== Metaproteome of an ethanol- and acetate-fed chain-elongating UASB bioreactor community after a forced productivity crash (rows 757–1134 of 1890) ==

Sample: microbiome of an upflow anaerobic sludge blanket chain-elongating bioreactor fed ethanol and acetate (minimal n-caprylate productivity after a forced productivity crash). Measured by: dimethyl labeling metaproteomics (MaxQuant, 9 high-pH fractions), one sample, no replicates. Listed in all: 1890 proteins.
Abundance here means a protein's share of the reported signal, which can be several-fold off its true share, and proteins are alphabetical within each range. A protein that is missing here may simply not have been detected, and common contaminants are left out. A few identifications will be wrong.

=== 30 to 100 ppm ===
gene or accession	name
AACEFADH_00015	hypothetical protein - Desulfosporosinus sp. FKB
AACEFADH_01506	Dihydrolipoyllysine-residue acetyltransferase component of pyruvate dehydrogenase complex - Lactobacillales
ACLMFBKB_00108	hypothetical protein - Oscillibacter sp. PC13
ACLMFBKB_00851	hypothetical protein - Alphaproteobacteria
AFAEDCOF_03558	putative xanthine dehydrogenase subunit A - Clostridium sp. JN-1
AFAEDCOF_03596	hypothetical protein - Unknown
AFAEDCOF_04241	Oxaloacetate decarboxylase alpha chain - Clostridium liquoris
AFAEDCOF_04948	Glycine/sarcosine/betaine reductase complex component C subunit beta - Clostridium sp. P21
AFAEDCOF_05432	Crotonobetainyl-CoA reductase - Clostridium acidisoli
AFAEDCOF_06779	V-type sodium ATPase subunit B - Clostridium
AFAEDCOF_07235	putative protein - Clostridium magnum
AFAEDCOF_10094	50S ribosomal protein L5 - Unknown
AFEONCJP_00137	hypothetical protein - Clostridium beijerinckii
AFEONCJP_01025	Cysteine synthase - unclassified Clostridium
AFEONCJP_01798	Putative sensory transducer protein YfmS - Clostridium akagii
AFEONCJP_02769	Elongation factor G - Clostridiales bacterium oral taxon 876
AFEONCJP_04329	2,4-diaminopentanoate dehydrogenase - Clostridium tepidiprofundi
AJLMCLJA_01585	D-methionine-binding lipoprotein MetQ - Desulfovibrio
ALMMIIPC_00941	60 kDa chaperonin - Tissierellaceae
ALMMIIPC_01016	hypothetical protein - Firmicutes
BALNKIIK_03881	Caffeyl-CoA reductase-Etf complex subunit CarD - Clostridia bacterium
BALNKIIK_04545	60 kDa chaperonin - Oscillibacter valericigenes
BALNKIIK_06461	hypothetical protein - Oscillibacter
BBGHBLBN_01193	Oligopeptide-binding protein OppA - Unknown
BBGHBLBN_01325	hypothetical protein - Unknown
BBGHBLBN_01717	Ribosome-recycling factor - Unknown
BBGHBLBN_01826	NAD-specific glutamate dehydrogenase - Unknown
BKBEAHCH_00149	hypothetical protein - uncultured Clostridiales bacterium
BKBEAHCH_00484	L-threonine ammonia-lyase - Clostridiales bacterium
BKBEAHCH_00551	Chaperone protein HtpG - Clostridiales bacterium
BLCCOBKB_00140	Pyruvate synthase subunit PorB - Clostridium kluyveri
BLCCOBKB_00333	O-acetyl-ADP-ribose deacetylase - Clostridium kluyveri
BLCCOBKB_01862	hypothetical protein - Clostridium kluyveri
BLCCOBKB_02475	hypothetical protein - Clostridium kluyveri
BLCCOBKB_03133	50S ribosomal protein L1 - Clostridium kluyveri NBRC 12016
BLCCOBKB_03230	Bacterial non-heme ferritin - Clostridium kluyveri
BLCCOBKB_03522	Soluble hydrogenase 42 kDa subunit - Clostridium kluyveri
BLCCOBKB_03739	Fructose-bisphosphate aldolase - Clostridium kluyveri
BLMIKJCH_00039	Trifunctional nucleotide phosphoesterase protein YfkN - Unknown
BMANEDBH_00280	DNA-binding protein HU - Unknown
BMANEDBH_01841	Glycine reductase complex component B subunits alpha and beta - Unknown
BMANEDBH_02415	Maltose/maltodextrin-binding periplasmic protein - Unknown
BMANEDBH_02779	Ribose import binding protein RbsB - Unknown
CGNLGMEB_00239	Inosine-5-monophosphate dehydrogenase - Methanobacterium congolense
CGNLGMEB_00297	Ribonuclease PH - Methanobacterium congolense
CGNLGMEB_00374	Metalloprotease TldD - Methanobacterium congolense
CGNLGMEB_00524	DNA-directed RNA polymerase subunit beta - Methanobacterium congolense
CGNLGMEB_00617	hypothetical protein - Methanobacterium paludis
CGNLGMEB_00660	hypothetical protein - Methanobacterium congolense
CGNLGMEB_01018	Formyltransferase/hydrolase complex subunit D - Methanobacterium congolense
CGNLGMEB_01040	hypothetical protein - Methanobacterium congolense
CGNLGMEB_01109	Proteasome subunit beta - Methanobacterium congolense
CGNLGMEB_01110	hypothetical protein - Methanobacterium congolense
CGNLGMEB_01188	hypothetical protein - Methanobacterium congolense
CGNLGMEB_01243	V-type ATP synthase subunit C - Methanobacterium congolense
CGNLGMEB_01518	Nucleoside diphosphate kinase - Methanobacterium congolense
CGNLGMEB_01574	hypothetical protein - Methanobacterium congolense
CGNLGMEB_01659	hypothetical protein - Methanobacterium congolense
CGNLGMEB_01772	hypothetical protein - Methanobacterium congolense
DJMEPMGJ_01614	Propanediol utilization protein PduA - Oscillibacter valericigenes
DKENKKIK_00219	Glycine--tRNA ligase - Clostridiales bacterium
DKENKKIK_00239	50S ribosomal protein L20 - Clostridiales bacterium
DKENKKIK_00243	Ribosome-binding ATPase YchF - Clostridiales bacterium
DKENKKIK_00245	GTPase Obg - Clostridiales bacterium
DKENKKIK_00247	50S ribosomal protein L27 - Clostridiales bacterium
DKENKKIK_00313	hypothetical protein - Clostridiales bacterium
DKENKKIK_00540	Dihydroorotate dehydrogenase B (NAD(+)), catalytic subunit - Clostridiales bacterium
DKENKKIK_00586	Adenylosuccinate synthetase - Clostridiales bacterium
DKENKKIK_00650	Transcriptional regulator MraZ - unclassified Pseudoflavonifractor
DKENKKIK_00677	Chaperone protein ClpB - Clostridiales bacterium NK3B98
DKENKKIK_00754	Bifunctional protein TrpGD - Unknown
ENPLCKIN_00114	50S ribosomal protein L22 - Unknown
ENPLCKIN_00930	Alcohol dehydrogenase (quinone), dehydrogenase subunit - Unknown
ENPLCKIN_01511	Serine hydroxymethyltransferase 2 - Unknown
ENPLCKIN_02272	Tol-Pal system protein TolB - Unknown
EOEMFCMO_01710	2-amino-4-ketopentanoate thiolase alpha subunit - Sporanaerobacter sp. PP17-6a
EOEMFCMO_02191	Glutaredoxin 3 - Sporanaerobacter sp. PP17-6a
FBMCFOHI_00165	8-methylmenaquinol:fumarate reductase membrane anchor subunit - Methanobacterium congolense
FBMCFOHI_00212	Metalloprotease TldD - Methanobacterium congolense
FBMCFOHI_00215	hypothetical protein - Methanobacterium congolense
FBMCFOHI_00255	hypothetical protein - Methanobacterium congolense
FBMCFOHI_00515	Kynurenine 3-monooxygenase - Methanobacterium congolense
FBMCFOHI_00612	hypothetical protein - Methanobacterium congolense
FBMCFOHI_00645	hypothetical protein - Methanobacterium congolense
FBMCFOHI_00673	hypothetical protein - Methanobacterium congolense
FBMCFOHI_00838	DNA topoisomerase 6 subunit B - Methanobacterium congolense
FBMCFOHI_00880	Transcription termination/antitermination protein NusA - Methanobacterium congolense
FBMCFOHI_00884	DNA-directed RNA polymerase subunit beta - Methanobacterium congolense
FBMCFOHI_00916	Cell shape-determining protein MreB - Methanobacterium congolense
FBMCFOHI_00925	putative ABC transporter ATP-binding protein YejF - Methanobacterium congolense
FBMCFOHI_01022	Adenylosuccinate lyase - Methanobacterium congolense
FBMCFOHI_01101	Tryptophan synthase beta chain - Methanobacterium congolense
FBMCFOHI_01106	hypothetical protein - Methanobacterium congolense
FBMCFOHI_01144	Ketol-acid reductoisomerase (NAD(+)) - Methanobacterium congolense
FBMCFOHI_01169	hypothetical protein - Methanobacterium congolense
FBMCFOHI_01216	hypothetical protein - Methanobacterium congolense
FBMCFOHI_01250	S-adenosylmethionine synthase - Methanobacterium congolense
FBMCFOHI_01258	Serine hydroxymethyltransferase - Methanobacterium congolense
FBMCFOHI_01300	hypothetical protein - Methanobacterium congolense
FBMCFOHI_01306	Polyribonucleotide nucleotidyltransferase - Methanobacterium congolense
FBMCFOHI_01323	hypothetical protein - Methanobacterium congolense
FBMCFOHI_01419	hypothetical protein - Methanobacterium congolense
FBMCFOHI_01525	hypothetical protein - Methanobacterium congolense
FBMCFOHI_01526	hypothetical protein - Methanobacterium congolense
FBMCFOHI_01533	hypothetical protein - Methanobacterium congolense
FBMCFOHI_01537	hypothetical protein - Methanobacterium congolense
FBMCFOHI_01541	hypothetical protein - Methanobacterium congolense
FBMCFOHI_01592	23S rRNA (uracil-C(5))-methyltransferase RlmCD - Methanobacterium congolense
FBMCFOHI_01603	hypothetical protein - Methanobacterium congolense
FBMCFOHI_01620	hypothetical protein - Methanobacterium congolense
FBMCFOHI_01621	D-3-phosphoglycerate dehydrogenase - Methanobacterium congolense
FBMCFOHI_01625	hypothetical protein - Methanobacterium congolense
FBMCFOHI_01831	Nitrogen regulatory protein P-II - Methanobacterium congolense
FBMCFOHI_01836	hypothetical protein - Methanobacterium congolense
FBMCFOHI_01842	hypothetical protein - Methanobacterium congolense
FBMCFOHI_01911	NAD-reducing hydrogenase HoxS subunit beta - Methanobacterium congolense
FBMCFOHI_01981	hypothetical protein - Methanobacterium congolense
FBMCFOHI_01991	hypothetical protein - Methanobacterium congolense
FBMCFOHI_01994	FeMo cofactor biosynthesis protein NifB - Methanobacterium congolense
FBMCFOHI_02637	Putative aminopeptidase YsdC - Methanobacterium congolense
FBMCFOHI_02701	hypothetical protein - Methanobacterium congolense
FBMCFOHI_02736	Bacterial non-heme ferritin - Methanobacterium congolense
FBMCFOHI_02784	Arginine biosynthesis bifunctional protein ArgJ - Methanobacterium congolense
FBMCFOHI_02848	Adenylosuccinate synthetase - Methanobacterium congolense
FEFFNMIG_00322	hypothetical protein - Unknown
GIECBLKB_00233	Leu/Ile/Val-binding protein - Desulfovibrio
GIECBLKB_00953	Protein DsvD - Desulfovibrio
GIECBLKB_00955	Sulfite reductase, dissimilatory-type subunit alpha - Desulfovibrio
GIECBLKB_01181	Desulfoferrodoxin - Desulfovibrio
GIECBLKB_01267	Protein YceI - Desulfovibrio
GIECBLKB_01586	Manganese-dependent inorganic pyrophosphatase - Desulfovibrio
GIECBLKB_01879	1,3-propanediol dehydrogenase - Desulfovibrio
GIECBLKB_02115	Thioredoxin 1 - Desulfovibrio
GPCMENHO_00232	hypothetical protein - Clostridia
IDEBAJKJ_00965	hypothetical protein - Clostridium kluyveri
IDEBAJKJ_01128	hypothetical protein - Clostridium kluyveri
IELELBAD_03740	hypothetical protein - Clostridia bacterium
IELELBAD_04593	60 kDa chaperonin - Intestinimonas timonensis
IELELBAD_05423	Branched-chain-amino-acid aminotransferase 2 - Oscillibacter
IELELBAD_06600	hypothetical protein - Oscillibacter valericigenes
IFANIBPA_00125	Sorbitol dehydrogenase - Oscillospiraceae bacterium HV4-5-C5C
IFANIBPA_00380	Oligopeptide-binding protein OppA - Anaerocolumna sp. CBA3638
IFANIBPA_00439	Inner membrane protein YqiK - Oscillibacter sp. 1-3
IFANIBPA_00575	Glyoxylate/hydroxypyruvate reductase A - Oscillibacter ruminantium
IFANIBPA_01219	hypothetical protein - Oscillospiraceae
IFANIBPA_01394	50S ribosomal protein L10 - Oscillibacter valericigenes
IFANIBPA_04646	50S ribosomal protein L4 - Oscillibacter ruminantium
IFANIBPA_04937	Arginine biosynthesis bifunctional protein ArgJ - Oscillibacter ruminantium
IFANIBPA_05579	Elongation factor G - Oscillibacter valericigenes
IFANIBPA_05629	Glutamine synthetase - Oscillibacter valericigenes
IFANIBPA_05649	hypothetical protein - Oscillibacter ruminantium
IFANIBPA_05693	hypothetical protein - Oscillibacter valericigenes
IFBLFBGO_00850	hypothetical protein
IFBLFBGO_01385	DNA-binding protein HU - Clostridium sp. KNHs216
IFBLFBGO_08054	hypothetical protein - Unknown
IFBLFBGO_08075	hypothetical protein - Lachnospiraceae
IFBLFBGO_08128	hypothetical protein - Clostridiales bacterium
IFBLFBGO_08167	30S ribosomal protein S9 - Clostridiales bacterium
IFBLFBGO_08179	Secretory immunoglobulin A-binding protein EsiB - Clostridiales bacterium
IFBLFBGO_08226	hypothetical protein - Lachnospiraceae
IFBLFBGO_08329	hypothetical protein - Bacteria
IFBLFBGO_08410	hypothetical protein - Clostridiales bacterium
IFBLFBGO_08414	Ribose-5-phosphate isomerase B - Clostridiales bacterium
IFBLFBGO_08429	Hydrogenase maturation factor HypB - Clostridiales bacterium
IFBLFBGO_08436	Na(+)/H(+) antiporter subunit C1 - Clostridiales bacterium
IFBLFBGO_08489	Formate--tetrahydrofolate ligase - Clostridiales bacterium
IFBLFBGO_08513	Phosphoribosylamine--glycine ligase - Clostridiales bacterium
IFBLFBGO_08517	Phosphoribosylformylglycinamidine cyclo-ligase - Clostridiales bacterium
IFBLFBGO_08538	Transcription termination/antitermination protein NusG - Clostridiales bacterium
IFBLFBGO_08585	hypothetical protein - Bacillaceae
IFBLFBGO_08737	Metal reductase - Unknown
IFBLFBGO_08761	Valine--tRNA ligase - Clostridiales
IFBLFBGO_08819	D-alanine--D-alanine ligase - Clostridiales bacterium NK3B98
IFBLFBGO_08881	UDP-glucose 4-epimerase - FCB group
ILIDABPK_02554	60 kDa chaperonin - Unknown
ILIDABPK_02610	50S ribosomal protein L15 - unclassified Gordonibacter
ILIDABPK_02619	50S ribosomal protein L29 - Unknown
ILIDABPK_02621	50S ribosomal protein L22 - Unknown
ILIDABPK_02626	30S ribosomal protein S7 - Eggerthellaceae
ILIDABPK_02642	hypothetical protein - Actinobacteria <actinobacteria
ILIDABPK_02939	Hydrogenase-4 component A - Denitrobacterium detoxificans
ILIDABPK_03136	hypothetical protein - Unknown
IPPCPOAB_04166	Desulfoferrodoxin - unclassified Firmicutes sensu stricto
JIBEDEBP_01937	Glycine reductase complex component B subunits alpha and beta - Firmicutes
JIJBAPEB_00776	hypothetical protein - Unknown
JIJBAPEB_00908	30S ribosomal protein S16 - Unknown
KAMHCGAJ_00540	hypothetical protein - Unknown
KAMHCGAJ_00643	hypothetical protein - Sphaerochaeta pleomorpha
KAMHCGAJ_00672	putative arabinose-binding protein - Spirochaetales bacterium NM-380-WT-3C1
KAMHCGAJ_00990	Bifunctional PGK/TIM - Hungateiclostridiaceae
KAMHCGAJ_01120	30S ribosomal protein S16 - Sphaerochaeta dissipatitropha
KAMHCGAJ_01621	Chaperone protein DnaK - Sphaerochaeta pleomorpha
KAMHCGAJ_01641	30S ribosomal protein S5 - Sphaerochaeta pleomorpha
KAMHCGAJ_01659	Elongation factor Tu - Spirochaetales bacterium NM-380-WT-3C1
KAMHCGAJ_01730	Glyceraldehyde-3-phosphate dehydrogenase - Lactobacillus
KAMHCGAJ_01770	hypothetical protein - Unknown
KAMHCGAJ_01801	Multiple sugar-binding periplasmic protein SbpA - Sphaerochaeta pleomorpha
KAMHCGAJ_01997	Pyruvate:ferredoxin oxidoreductase - Sphaerochaeta pleomorpha
KAMHCGAJ_02205	Phosphoenolpyruvate carboxykinase
KAMHCGAJ_02320	hypothetical protein - Unknown
KAMHCGAJ_02532	hypothetical protein - Unknown
KBODFPOB_00011	Purine nucleoside phosphorylase DeoD-type - Clostridium sp. KNHs216
KDODCLLP_01198	Serine--tRNA ligase - Oscillibacter sp. PC13
KDODCLLP_01240	Cell cycle protein GpsB - Oscillospiraceae
KDODCLLP_05046	Rubrerythrin-2 - Oscillibacter valericigenes
KDODCLLP_05068	hypothetical protein - Oscillibacter valericigenes
KGNDNHFD_00741	18 kDa heat shock protein - Unknown
LFLGAOMM_00805	DNA-directed RNA polymerase subunit beta - environmental samples <firmicutes,phylum Firmicutes
LFLGAOMM_03053	Caffeate CoA-transferase - Flavonifractor
LFLGAOMM_04076	Dihydrolipoyl dehydrogenase - Unknown
LFLGAOMM_04079	1-deoxy-D-xylulose-5-phosphate synthase - Unknown
LFLGAOMM_04514	6,7-dimethyl-8-ribityllumazine synthase - Clostridium merdae
LFLGAOMM_07693	3-dehydroquinate synthase - Ruminococcaceae
LFLGAOMM_07757	Trypsin-resistant surface T6 protein - Clostridiales bacterium
LFLGAOMM_07830	Transcriptional regulator MntR - unclassified Ruminococcaceae
LFLGAOMM_07886	hypothetical protein - Pygmaiobacter massiliensis
LFLGAOMM_07951	Methionyl-tRNA formyltransferase - Clostridiales bacterium NK3B98
LFLGAOMM_07956	Extracellular matrix regulatory protein A
LFLGAOMM_07965	Cytidylate kinase - Intestinimonas massiliensis
LFLGAOMM_07990	hypothetical protein - uncultured Clostridiales bacterium
LFLGAOMM_07998	hypothetical protein - Aminipila sp. JN-18
LFLGAOMM_08019	hypothetical protein - Unknown
LFLGAOMM_08025	K(+)-stimulated pyrophosphate-energized proton pump - Aminipila butyrica
LFLGAOMM_08219	DNA-directed RNA polymerase subunit beta - Clostridiales bacterium NK3B98
LFLGAOMM_08227	Nicotinate phosphoribosyltransferase pncB2 - Clostridiales
LFLGAOMM_08268	hypothetical protein - Unknown
LFLGAOMM_08270	Ion-translocating oxidoreductase complex subunit B - Unknown
LFLGAOMM_08271	NADP-reducing hydrogenase subunit HndD - Firmicutes bacterium CAG:555
LFLGAOMM_08282	hypothetical protein - Clostridium chromiireducens
LFLGAOMM_08318	hypothetical protein - Clostridiales bacterium NK3B98
LFLGAOMM_08333	Anaerobic ribonucleoside-triphosphate reductase - Clostridiales bacterium NK3B98
LFLGAOMM_08365	Tyrocidine synthase 1 - Unknown
LFLGAOMM_08428	2,3-dimethylmalate dehydratase large subunit - unclassified Pseudoflavonifractor
LFLGAOMM_08518	Glutamyl-tRNA(Gln) amidotransferase subunit B, chloroplastic/mitochondrial - Clostridiales bacterium
LFLGAOMM_08520	Aspartyl/glutamyl-tRNA(Asn/Gln) amidotransferase subunit C - Clostridiales bacterium
LFLGAOMM_08544	hypothetical protein - Clostridiales bacterium
LFLGAOMM_08554	hypothetical protein - Clostridiales bacterium
LFLGAOMM_08595	hypothetical protein - Clostridiales bacterium
LFLGAOMM_08677	N-acetyl-gamma-glutamyl-phosphate reductase - Intestinibacillus
LFLGAOMM_08680	Acetylornithine aminotransferase - Clostridiales bacterium
LFLGAOMM_08726	hypothetical protein - Clostridiales bacterium
LFLGAOMM_08740	hypothetical protein - Clostridiales bacterium
LFLGAOMM_08775	Translation initiation factor IF-1 - Clostridiales bacterium
LFLGAOMM_08777	Methionine aminopeptidase 1 - Clostridiales bacterium
LFLGAOMM_08780	50S ribosomal protein L15 - Clostridiales bacterium
LFLGAOMM_08783	50S ribosomal protein L18 - Clostridiales bacterium
LFLGAOMM_08788	50S ribosomal protein L24 - Clostridiales bacterium
LFLGAOMM_08811	hypothetical protein - Clostridiales bacterium
LFLGAOMM_08819	hypothetical protein - Clostridiales bacterium
LFLGAOMM_08845	5-methylthioadenosine/S-adenosylhomocysteine deaminase - Clostridiales bacterium
LFLGAOMM_08905	Translation initiation factor IF-2 - Clostridiales bacterium
LFLGAOMM_08925	Aminomethyltransferase - environmental samples <firmicutes,phylum Firmicutes
LFLGAOMM_08941	ATP-dependent zinc metalloprotease FtsH - Clostridiales bacterium
LFLGAOMM_08942	Ribonuclease J1 - Clostridiales bacterium
LFLGAOMM_08998	Glucose-6-phosphate isomerase - Clostridiales bacterium
LFLGAOMM_09027	Aspartate--tRNA ligase - Clostridiales bacterium
LFLGAOMM_09062	tRNA modification GTPase MnmE - Clostridiales bacterium
LFLGAOMM_09067	Triosephosphate isomerase - Clostridiales bacterium
LFLGAOMM_09080	Acetyl-coenzyme A carboxylase carboxyl transferase subunit beta, chloroplastic - Unknown
LFLGAOMM_10153	Chemotaxis protein CheY
LFLGAOMM_12219	V-type proton ATPase subunit E - Clostridiales bacterium
LGFCCBFH_00067	hypothetical protein - Methanobacterium congolense
LGFCCBFH_00070	hypothetical protein - Methanobacterium congolense
LJMFMFDM_01328	UDP-glucose 4-epimerase - environmental samples <firmicutes,genus Eubacterium
LNGFPPGJ_00890	hypothetical protein - Tissierellaceae
MEMOOCJD_00038	hypothetical protein - Unknown
MIOKOMPF_01397	Bifunctional purine biosynthesis protein PurH - Clostridium kluyveri
MIOKOMPF_01450	Gamma-glutamyl phosphate reductase - Clostridium kluyveri
MIOKOMPF_01452	Pyrroline-5-carboxylate reductase - Clostridium kluyveri
MIOKOMPF_01676	Pyruvate synthase subunit PorD - Clostridium kluyveri
MIOKOMPF_01677	Pyruvate synthase subunit PorC - Clostridium kluyveri
MIOKOMPF_01916	4-hydroxy-tetrahydrodipicolinate reductase - Clostridium kluyveri
MIOKOMPF_02169	Cysteine synthase - Clostridium kluyveri
MIOKOMPF_02189	Small, acid-soluble spore protein C2 - Clostridium kluyveri NBRC 12016
MIOKOMPF_02480	S-adenosylmethionine synthase - Clostridium kluyveri
MIOKOMPF_02494	ATP synthase subunit beta - Clostridium kluyveri
MIOKOMPF_02584	Phage shock protein A - Clostridium kluyveri
MIOKOMPF_02901	NADH:quinone reductase - Clostridium kluyveri
MIOKOMPF_02927	hypothetical protein - Clostridium kluyveri
MIOKOMPF_02950	Foldase protein PrsA - Clostridium kluyveri
MIOKOMPF_03016	Elongation factor G - Clostridium kluyveri
MIOKOMPF_03039	Methionine aminopeptidase 1, mitochondrial - Eukaryota
MIOKOMPF_03045	30S ribosomal protein S4 - Clostridium kluyveri
MIOKOMPF_03046	DNA-directed RNA polymerase subunit alpha - Clostridium kluyveri
MIOKOMPF_03047	50S ribosomal protein L17 - Clostridium kluyveri
MIOKOMPF_03231	L-threonine ammonia-lyase - Clostridium kluyveri
MIOKOMPF_03259	Short-chain-enoyl-CoA hydratase - Clostridium kluyveri
MIOKOMPF_03375	hypothetical protein - Clostridium kluyveri
MIOKOMPF_03668	hypothetical protein - Clostridium kluyveri
MIOKOMPF_03755	hypothetical protein - Clostridium kluyveri
MIOKOMPF_04001	Aldehyde-alcohol dehydrogenase - Clostridium kluyveri
MIOKOMPF_04291	Cell division protein FtsZ - Clostridium kluyveri
MIOKOMPF_04374	Elongation factor Ts - Clostridium kluyveri
MIOKOMPF_04376	Ribosome-recycling factor - Clostridium kluyveri
MIOKOMPF_04643	Aspartate/prephenate aminotransferase - Clostridium kluyveri NBRC 12016
MIOKOMPF_04696	Glutamate synthase
MIOKOMPF_04926	hypothetical protein - Clostridium kluyveri NBRC 12016
MIOKOMPF_04933	Rubrerythrin-1 - Clostridium kluyveri
MIOKOMPF_05119	Chaperone protein HtpG - Clostridium kluyveri
MIOKOMPF_05231	Putative bifunctional phosphatase/peptidyl-prolyl cis-trans isomerase - Clostridium kluyveri
MIOKOMPF_05261	hypothetical protein - Clostridium kluyveri NBRC 12016
MIOKOMPF_05372	NAD-dependent malic enzyme - Clostridium kluyveri
MKEHFFKF_02218	hypothetical protein - Caproiciproducens sp. NJN-50
MKEHFFKF_02219	hypothetical protein - Caproiciproducens sp. NJN-50
MOMOAELG_00363	Pyruvate:ferredoxin oxidoreductase - Pygmaiobacter massiliensis
NCPHFAEJ_00018	hypothetical protein - Methanobacterium congolense
NCPHFAEJ_00128	hypothetical protein - Methanobacterium congolense
NCPHFAEJ_00210	2-amino-4,5-dihydroxy-6-oxo-7-(phosphonooxy)heptanoate synthase - Methanobacterium congolense
NCPHFAEJ_00213	Peptidyl-lysine N-acetyltransferase PatZ - Methanobacterium congolense
NHFENPEB_00028	hypothetical protein - Unknown
NIAEOJFJ_01716	Aldehyde-alcohol dehydrogenase - Peptococcaceae
NIAEOJFJ_01738	Ion-translocating oxidoreductase complex subunit B - Oscillibacter sp. PC13
NIAEOJFJ_02114	Purine-binding protein - Oscillibacter ruminantium
NIAEOJFJ_02427	L-lactate dehydrogenase - environmental samples <firmicutes,genus Oscillibacter
NIAEOJFJ_02453	50S ribosomal protein L5 - Oscillibacter sp. PC13
NIAEOJFJ_02459	hypothetical protein - Oscillibacter
NIAEOJFJ_02518	50S ribosomal protein L21 - Oscillibacter ruminantium
NIAEOJFJ_02701	Transcription elongation factor GreA - Oscillibacter
NKAMPHDA_00231	hypothetical protein - Pseudoclavibacter caeni
NKMFDIJA_01361	hypothetical protein - Unknown
OKPNLINN_00782	Caffeate CoA-transferase - Clostridium tetanomorphum
OLPPEDCA_02862	Small, acid-soluble spore protein C2 - Unknown
PAGFIMGN_00619	3-hydroxylaminophenol mutase - Unknown
PAGFIMGN_00936	Glyceraldehyde-3-phosphate dehydrogenase 1 - Unknown
PAGFIMGN_01954	50S ribosomal protein L31 - Unknown
PAGFIMGN_01987	Phosphate-binding protein PstS - Unknown
PAGFIMGN_02613	30S ribosomal protein S7 - Acetobacteraceae
PAGFIMGN_02623	Vitamin B12 transporter BtuB - Unknown
PCICCDGE_00349	glycine dehydrogenase (decarboxylating) subunit 2 - Bacillus
PCICCDGE_00351	Serine hydroxymethyltransferase - Clostridiaceae
PCICCDGE_00371	2-amino-4-ketopentanoate thiolase beta subunit - Clostridium
PCICCDGE_00373	D-ornithine 4,5-aminomutase subunit beta - Sporomusa
PCICCDGE_00423	Caffeyl-CoA reductase-Etf complex subunit CarE - Clostridium sp. JN-9
PCICCDGE_00424	3-hydroxybutyryl-CoA dehydrogenase - Clostridium
PCICCDGE_00783	50S ribosomal protein L27 - Clostridium
PCICCDGE_01125	Flagellar basal-body rod protein FlgG - Clostridium
PCICCDGE_01160	Formate hydrogenlyase subunit 7 - Desnuesiella massiliensis
PCICCDGE_01161	NAD(P)H-quinone oxidoreductase subunit I, chloroplastic - Clostridium sp. JN-9
PCICCDGE_01342	6,7-dimethyl-8-ribityllumazine synthase - Clostridium kluyveri
PCICCDGE_01518	Bifunctional PGK/TIM - Clostridium
PCICCDGE_01574	putative epimerase/dehydratase - Unknown
PCICCDGE_01788	Phosphate acetyltransferase - Desnuesiella massiliensis
PCICCDGE_01857	50S ribosomal protein L3 - Clostridium sp. JN-9
PCICCDGE_01897	Glucokinase - Clostridiales
PCICCDGE_02605	Peptidase T - Clostridium
PCICCDGE_02774	Transcription termination factor Rho - Clostridium
PCICCDGE_02790	Acetyl-CoA acetyltransferase - Clostridiales
PCICCDGE_03383	hypothetical protein - Clostridium
PCICCDGE_03798	Putative carbamoyltransferase YgeW - Clostridiales bacterium oral taxon 876
PCICCDGE_03800	NAD-dependent dihydropyrimidine dehydrogenase subunit PreA - Clostridiales bacterium oral taxon 876
PCICCDGE_03880	putative M18 family aminopeptidase 1 - Clostridium liquoris
PCICCDGE_04073	Cell division protein FtsZ - Clostridium
PCICCDGE_04316	hypothetical protein - Clostridium
PCICCDGE_04338	Elongation factor Ts - Clostridium
PCICCDGE_04488	Rubrerythrin - Clostridium
PCICCDGE_04489	High molecular weight rubredoxin - Clostridium carboxidivorans
PCICCDGE_04894	50S ribosomal protein L19 - Clostridium
PCICCDGE_05222	50S ribosomal protein L20 - Desnuesiella massiliensis
PCICCDGE_05242	Oligopeptide-binding protein AppA - Clostridium
PCICCDGE_05274	hypothetical protein - Clostridium
PCICCDGE_05382	Aspartate carbamoyltransferase catalytic subunit - Clostridium
PCICCDGE_05455	10 kDa chaperonin - Clostridiaceae
PCICCDGE_05463	Dihydroorotate dehydrogenase B (NAD(+)), electron transfer subunit - Clostridium
PCICCDGE_05482	Crotonobetainyl-CoA reductase - Eukaryota
PCICCDGE_05690	Peptidase T - Clostridiaceae
PCICCDGE_06913	50S ribosomal protein L5 - Clostridiales
PCICCDGE_08808	hypothetical protein - Clostridium magnum
PCMBKECE_00005	Glucose/galactose-binding lipoprotein - Unknown
PDNOGKOG_00430	Serine hydroxymethyltransferase - Coriobacteriia
PDNOGKOG_00463	Elongation factor Ts - Unknown
PDNOGKOG_00494	30S ribosomal protein S16 - Denitrobacterium detoxificans
PDNOGKOG_00687	DNA-directed RNA polymerase subunit omega - Unknown
PDNOGKOG_00768	hypothetical protein - Unknown
PDNOGKOG_00835	3-sulfolactaldehyde dehydrogenase - Bacteria
PDNOGKOG_00848	hypothetical protein - Unknown
PGJIDHHF_02809	DNA-binding protein HU - Bacteroides heparinolyticus
POFJKABE_00826	hypothetical protein - Bacteroides
POFJKABE_01092	hypothetical protein - Bacteroides